# Proteome changes in immortalized mouse macrophages after extracellular Kdo2-lipid A

Immortalized mouse bone-marrow-derived macrophages were exposed for 24 hours to a low dose (1 ng/mL) of Kdo2-lipid A added to the medium and compared with unstimulated cells. Kdo2-lipid A is the hexa-acylated lipid A core of E. coli lipopolysaccharide carrying two Kdo sugars. It is a potent agonist of surface TLR4/MD-2.

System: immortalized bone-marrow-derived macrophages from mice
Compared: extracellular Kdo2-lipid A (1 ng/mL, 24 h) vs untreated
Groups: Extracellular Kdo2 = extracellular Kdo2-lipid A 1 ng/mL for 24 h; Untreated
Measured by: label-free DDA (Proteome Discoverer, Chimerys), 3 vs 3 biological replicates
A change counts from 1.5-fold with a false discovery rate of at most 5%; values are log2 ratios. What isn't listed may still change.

Of 4170 proteins tested, 180 were higher and 173 lower in “Extracellular Kdo2” than in “Untreated”.

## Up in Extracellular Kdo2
Saa3 [+6.6, 3/3 agree]
Il1b [+3.7, 3/3 agree]
Acod1 [+3.5, 3/3 agree]
Ifit2 [+3.5, 3/3 agree]
Pstpip2 [+3.4, 3/3 agree]
Pyhin1 [+3.4, 3/3 agree]
Upp1 [+3.4, 3/3 agree]
Ifit1 [+3.2, 3/3 agree]
Dhx29 [+3.1, 3/3 agree]
Isg20 [+3.0, 3/3 agree]
Gbp7 [+3.0, 3/3 agree]
Sbno1 [+2.9, 3/3 agree]
Diaph2 [+2.5, 2/2 agree]
Dpcd [+2.4, 3/3 agree]
Sec63 [+2.3, 3/3 agree]
Akt1s1 [+2.2, 2/2 agree]
Il1rn [+2.2, 3/3 agree]
Ifih1 [+2.0, 3/3 agree]
Tbc1d1 [+1.9, 3/3 agree]
Glrx [+1.9, 3/3 agree]
Cebpb [+1.9, 3/3 agree]
Xaf1 [+1.8, 3/3 agree]
Rab24 [+1.8, 3/3 agree]
Ggct [+1.8, 3/3 agree]
Cmpk2 [+1.8, 3/3 agree]
Arg1 [+1.8, 3/3 agree]
Oasl1 [+1.8, 3/3 agree]
Coro2a [+1.8, 3/3 agree]
Map4 [+1.8, 3/3 agree]
Tgfbrap1 [+1.7, 3/3 agree]
Rapgef2 [+1.7, 3/3 agree]
Tapbp [+1.7, 3/3 agree]
Hmox1 [+1.7, 3/3 agree]
Atad3a [+1.7, 3/3 agree]
Isg15 [+1.7, 3/3 agree]
Cth [+1.7, 3/3 agree]
Sod2 [+1.7, 3/3 agree]
Uchl1 [+1.7, 3/3 agree]
Ehd1 [+1.6, 3/3 agree]
Lpp [+1.6, 3/3 agree]
Fosl2 [+1.5, 3/3 agree]
Helz2 [+1.5, 3/3 agree]
Ca13 [+1.5, 3/3 agree]
Rbm8a [+1.5, 3/3 agree]
Nol10 [+1.5, 3/3 agree]
Daxx [+1.5, 3/3 agree]
Rab11fip1 [+1.5, 3/3 agree]
Mlkl [+1.5, 3/3 agree]
Pgs1 [+1.4, 3/3 agree]
Ckap5 [+1.4, 3/3 agree]
Fabp4 [+1.4, 3/3 agree]
Micall2 [+1.4, 3/3 agree]
Sqstm1 [+1.4, 3/3 agree]
Prdx5 [+1.4, 3/3 agree]
Ylpm1 [+1.4, 3/3 agree]
Samsn1 [+1.3, 3/3 agree]
Gsr [+1.3, 3/3 agree]
Hck [+1.3, 3/3 agree]
Acsl1 [+1.3, 3/3 agree]
Msr1 [+1.3, 3/3 agree]
Rel [+1.3, 3/3 agree]
Ifit3 [+1.3, 3/3 agree]
Marcks [+1.3, 3/3 agree]
Oasl2 [+1.3, 3/3 agree]
Ifi211 [+1.3, 3/3 agree]
Prrc2c [+1.3, 3/3 agree]
Lcp2 [+1.2, 3/3 agree]
Flnb [+1.2, 3/3 agree]
Cnot11 [+1.2, 3/3 agree]
Siglec1 [+1.2, 3/3 agree]
Mpeg1 [+1.2, 3/3 agree]
Gtf2e2 [+1.2, 3/3 agree]
Tnfaip8 [+1.2, 3/3 agree]
Tgm2 [+1.2, 3/3 agree]
Sar1a [+1.2, 3/3 agree]
Rpl26 [+1.2, 3/3 agree]
Kctd12 [+1.1, 3/3 agree]
Cltb [+1.1, 3/3 agree]
Fbxo22 [+1.1, 3/3 agree]
Dhx58 [+1.1, 3/3 agree]
Eif1ax [+1.1, 3/3 agree]
Dcun1d5 [+1.1, 3/3 agree]
Plek [+1.1, 3/3 agree]
Trex1 [+1.1, 3/3 agree]
Nadk [+1.1, 3/3 agree]
Nlrp3 [+1.0, 3/3 agree]
Evl [+1.0, 3/3 agree]
Ikbke [+1.0, 3/3 agree]
Marcksl1 [+1.0, 3/3 agree]
Sltm [+1.0, 3/3 agree]
Pld3 [+1.0, 3/3 agree]
Kctd10 [+1.0, 3/3 agree]
Ero1a [+1.0, 3/3 agree]
Gss [+1.0, 3/3 agree]
Rigi [+1.0, 3/3 agree]
Nfkb2 [+1.0, 3/3 agree]
Gclm [+1.0, 3/3 agree]
Parp14 [+1.0, 3/3 agree]
Sh3pxd2b [+1.0, 3/3 agree]
Prex1 [+1.0, 3/3 agree]
Stat1 [+0.9, 3/3 agree]
Ezr [+0.9, 3/3 agree]
Med24 [+0.9, 3/3 agree]
Flna [+0.9, 3/3 agree]
Ass1 [+0.9, 3/3 agree]
Vasp [+0.9, 3/3 agree]
Creld2 [+0.9, 3/3 agree]
Stat2 [+0.9, 3/3 agree]
Rpl14 [+0.9, 3/3 agree]
Dnajc2 [+0.9, 3/3 agree]
Myo1e [+0.9, 3/3 agree]
Oas1a [+0.9, 3/3 agree]
Stap1 [+0.9, 3/3 agree]
Arap1 [+0.9, 3/3 agree]
Rac2 [+0.8, 3/3 agree]
Ap3s1 [+0.8, 3/3 agree]
Myd88 [+0.8, 3/3 agree]
Pum3 [+0.8, 3/3 agree]
Ube2l6 [+0.8, 3/3 agree]
Uck2 [+0.8, 3/3 agree]
Rplp1 [+0.8, 3/3 agree]
Rpl29 [+0.8, 3/3 agree]
Sp100 [+0.8, 3/3 agree]
Ptpn12 [+0.8, 3/3 agree]
Acot7 [+0.8, 3/3 agree]
Esd [+0.8, 3/3 agree]
Sp110 [+0.8, 3/3 agree]
Bcl10 [+0.8, 3/3 agree]
Rnf213 [+0.8, 3/3 agree]
Adar [+0.8, 3/3 agree]
Bcat1 [+0.8, 3/3 agree]
Hcls1 [+0.8, 3/3 agree]
Pi4k2a [+0.8, 3/3 agree]
Psmb9 [+0.8, 3/3 agree]
Samd9l [+0.8, 3/3 agree]
Oas3 [+0.8, 3/3 agree]
Mapkapk2 [+0.8, 3/3 agree]
Plod3 [+0.7, 3/3 agree]
Pik3ap1 [+0.7, 3/3 agree]
Larp1 [+0.7, 3/3 agree]
Lrrfip2 [+0.7, 3/3 agree]
Ddx21 [+0.7, 3/3 agree]
Fyb1 [+0.7, 3/3 agree]
Skap2 [+0.7, 3/3 agree]
Tbcb [+0.7, 3/3 agree]
Prdx1 [+0.7, 3/3 agree]
Parp9 [+0.7, 3/3 agree]
Arpc3 [+0.7, 3/3 agree]
Syk [+0.7, 3/3 agree]
Kif5b [+0.7, 3/3 agree]
Ccdc93 [+0.7, 3/3 agree]
Crtap [+0.7, 3/3 agree]
Rpl22 [+0.7, 3/3 agree]
Dcakd [+0.7, 3/3 agree]
Tpm4 [+0.7, 3/3 agree]
Nmi [+0.7, 3/3 agree]
Irgm1 [+0.7, 3/3 agree]
Ifi35 [+0.7, 3/3 agree]
Rrbp1 [+0.7, 3/3 agree]
Ncf1 [+0.7, 3/3 agree]
Parp3 [+0.7, 3/3 agree]
Irf2bpl [+0.7, 3/3 agree]
Rps24 [+0.7, 3/3 agree]
Txnrd1 [+0.7, 3/3 agree]
Adgre1 [+0.6, 3/3 agree]
Nfkb1 [+0.6, 3/3 agree]
Eif2ak2 [+0.6, 3/3 agree]
Bax [+0.6, 3/3 agree]
Chmp4b [+0.6, 3/3 agree]
Gbe1 [+0.6, 3/3 agree]
Ubqln1 [+0.6, 3/3 agree]
Rps15a [+0.6, 3/3 agree]
Prkcd [+0.6, 3/3 agree]
Cep170 [+0.6, 3/3 agree]
Pdcd6 [+0.6, 3/3 agree]
Abcf1 [+0.6, 3/3 agree]
Eif4g2 [+0.6, 3/3 agree]
Nop56 [+0.6, 3/3 agree]
Sar1b [+0.6, 3/3 agree]
Parp1 [+0.6, 3/3 agree]

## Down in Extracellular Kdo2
Clec10a [-3.1, 3/3 agree]
Arsb [-2.7, 3/3 agree]
Gusb [-2.6, 3/3 agree]
C1qc [-2.4, 3/3 agree]
Ndufa9 [-2.4, 3/3 agree]
Adat3 [-2.3, 2/2 agree]
Thtpa [-2.3, 3/3 agree]
Ckap4 [-2.3, 3/3 agree]
Ctnna1 [-2.1, 2/2 agree]
Emb [-2.1, 3/3 agree]
Rftn1 [-2.0, 3/3 agree]
Fgd2 [-2.0, 2/2 agree]
Alcam [-2.0, 3/3 agree]
Plau [-2.0, 3/3 agree]
Fech [-2.0, 3/3 agree]
Sod1 [-1.9, 3/3 agree]
Trpv2 [-1.9, 3/3 agree]
Cep43 [-1.9, 2/2 agree]
Daglb [-1.9, 2/2 agree]
Pak1 [-1.9, 3/3 agree]
Gtf3c4 [-1.9, 3/3 agree]
Idua [-1.9, 2/2 agree]
Tuba1a [-1.9, 3/3 agree]
Pola2 [-1.8, 3/3 agree]
Ctla2b [-1.8, 3/3 agree]
Fdxr [-1.8, 3/3 agree]
Fuca1 [-1.8, 3/3 agree]
Acot13 [-1.8, 3/3 agree]
Paxbp1 [-1.7, 3/3 agree]
Nfs1 [-1.7, 3/3 agree]
Ndrg2 [-1.7, 3/3 agree]
Gstz1 [-1.7, 3/3 agree]
Nucks1 [-1.7, 3/3 agree]
Itga4 [-1.7, 3/3 agree]
Pola1 [-1.7, 3/3 agree]
Lrrc58 [-1.6, 3/3 agree]
Mrps27 [-1.6, 3/3 agree]
Ap1g2 [-1.6, 2/2 agree]
Atl3 [-1.6, 3/3 agree]
Tsfm [-1.5, 3/3 agree]
Tomm40 [-1.5, 3/3 agree]
Mgmt [-1.5, 3/3 agree]
Calcoco1 [-1.5, 3/3 agree]
Colec12 [-1.5, 3/3 agree]
Knop1 [-1.5, 3/3 agree]
Mrpl41 [-1.5, 3/3 agree]
Haus4 [-1.5, 3/3 agree]
Sdad1 [-1.4, 3/3 agree]
Sulf2 [-1.4, 3/3 agree]
Rbbp9 [-1.4, 2/2 agree]
Pik3c3 [-1.4, 3/3 agree]
Mtx1 [-1.4, 3/3 agree]
Rnaseh2c [-1.4, 3/3 agree]
Sos1 [-1.3, 3/3 agree]
Chaf1b [-1.3, 3/3 agree]
C5ar1 [-1.2, 3/3 agree]
Ndufa5 [-1.2, 3/3 agree]
Cyc1 [-1.2, 3/3 agree]
Gatm [-1.2, 3/3 agree]
Kntc1 [-1.2, 3/3 agree]
Hadhb [-1.2, 3/3 agree]
Mmut [-1.2, 3/3 agree]
Ndufs1 [-1.2, 3/3 agree]
Ech1 [-1.1, 3/3 agree]
Slc16a1 [-1.1, 3/3 agree]
Abcd3 [-1.1, 3/3 agree]
Itga6 [-1.1, 3/3 agree]
Ppfibp2 [-1.1, 3/3 agree]
Suclg2 [-1.1, 3/3 agree]
Abcb1b [-1.1, 3/3 agree]
Rcsd1 [-1.1, 3/3 agree]
Mknk1 [-1.1, 3/3 agree]
Pex14 [-1.1, 3/3 agree]
Pold3 [-1.1, 3/3 agree]
Acads [-1.1, 3/3 agree]
Ndufs6 [-1.0, 3/3 agree]
Acaa2 [-1.0, 3/3 agree]
Urod [-1.0, 3/3 agree]
Ndufs2 [-1.0, 3/3 agree]
Mrpl14 [-1.0, 3/3 agree]
Acadvl [-1.0, 3/3 agree]
Clybl [-1.0, 3/3 agree]
H3-5 [-1.0, 3/3 agree]
Polr2i [-1.0, 3/3 agree]
Ndufv1 [-1.0, 3/3 agree]
Rngtt [-1.0, 3/3 agree]
Slirp [-1.0, 3/3 agree]
Ndufa6 [-1.0, 3/3 agree]
Pycr3 [-1.0, 3/3 agree]
Papola [-1.0, 3/3 agree]
Hgsnat [-1.0, 3/3 agree]
Mrc1 [-1.0, 3/3 agree]
Rrm1 [-1.0, 3/3 agree]
Dbt [-0.9, 3/3 agree]
Acadm [-0.9, 3/3 agree]
Ndufv2 [-0.9, 3/3 agree]
Pals2 [-0.9, 3/3 agree]
Stoml2 [-0.9, 3/3 agree]
Fam107b [-0.9, 3/3 agree]
Pitrm1 [-0.9, 3/3 agree]
Atp2b1 [-0.9, 3/3 agree]
C1qb [-0.9, 3/3 agree]
Ncapd2 [-0.9, 3/3 agree]
Lsp1 [-0.9, 3/3 agree]
Immt [-0.9, 3/3 agree]
Atp1b3 [-0.9, 3/3 agree]
Cmss1 [-0.9, 3/3 agree]
Ptprc [-0.8, 3/3 agree]
Fto [-0.8, 3/3 agree]
Itgb1 [-0.8, 3/3 agree]
Gpd1l [-0.8, 3/3 agree]
Dtd2 [-0.8, 3/3 agree]
Prkaca [-0.8, 3/3 agree]
Abcd1 [-0.8, 3/3 agree]
Man2b1 [-0.8, 3/3 agree]
Rnaseh2a [-0.8, 3/3 agree]
Acad9 [-0.8, 3/3 agree]
Cox5a [-0.8, 3/3 agree]
Acot1 [-0.8, 3/3 agree]
Iscu [-0.8, 3/3 agree]
Slc25a5 [-0.8, 3/3 agree]
Cst3 [-0.8, 3/3 agree]
Uqcrc2 [-0.8, 3/3 agree]
Nab2 [-0.8, 3/3 agree]
Oxct1 [-0.8, 3/3 agree]
Mrpl28 [-0.8, 3/3 agree]
Gatd3 [-0.8, 3/3 agree]
Kif11 [-0.8, 3/3 agree]
Pnpt1 [-0.8, 3/3 agree]
H4c1 [-0.7, 3/3 agree]
Comt [-0.7, 3/3 agree]
Epb41 [-0.7, 3/3 agree]
Fabp3 [-0.7, 3/3 agree]
Ctdp1 [-0.7, 3/3 agree]
Cryz [-0.7, 3/3 agree]
Atp5pd [-0.7, 3/3 agree]
Atp1a1 [-0.7, 3/3 agree]
Plod1 [-0.7, 3/3 agree]
Msh6 [-0.7, 3/3 agree]
Cdk1 [-0.7, 3/3 agree]
Lrch4 [-0.7, 3/3 agree]
Lgmn [-0.7, 3/3 agree]
Iars2 [-0.7, 3/3 agree]
Zranb2 [-0.7, 3/3 agree]
Osgep [-0.7, 3/3 agree]
Msh2 [-0.7, 3/3 agree]
Tm9sf2 [-0.7, 3/3 agree]
Idh2 [-0.7, 3/3 agree]
Kpna2 [-0.7, 3/3 agree]
Sptan1 [-0.7, 3/3 agree]
Gatad2b [-0.7, 3/3 agree]
Eno3 [-0.7, 3/3 agree]
Nol7 [-0.7, 3/3 agree]
Wdhd1 [-0.6, 3/3 agree]
Kifc1 [-0.6, 3/3 agree]
Echdc1 [-0.6, 3/3 agree]
Lzic [-0.6, 3/3 agree]
Dnase2 [-0.6, 3/3 agree]
Snx9 [-0.6, 3/3 agree]
Eci1 [-0.6, 3/3 agree]
Zw10 [-0.6, 3/3 agree]
Pycr2 [-0.6, 3/3 agree]
Got2 [-0.6, 3/3 agree]
Hsd17b10 [-0.6, 3/3 agree]
Pdha1 [-0.6, 3/3 agree]
Pmpcb [-0.6, 3/3 agree]

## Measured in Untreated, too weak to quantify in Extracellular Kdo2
Hpgd [3/3 replicates]
Pdcd4 [3/3 replicates]
Trappc10 [3/3 replicates]
Serhl [3/3 replicates]
Snapin [3/3 replicates]
Relch [3/3 replicates]
Eif4ebp2 [3/3 replicates]

The rising proteins form a recognizable TLR4 program: IL-1β, Acod1, C/EBPβ and serum amyloid A3, plus interferon-stimulated proteins (IFIT1, IFIT2, ISG20, GBP7, MDA5/Ifih1, Oasl1, STAT2). Several lysosomal hydrolases (Arsb, Gusb, Idua, Fuca1) and the complement component C1qc decrease.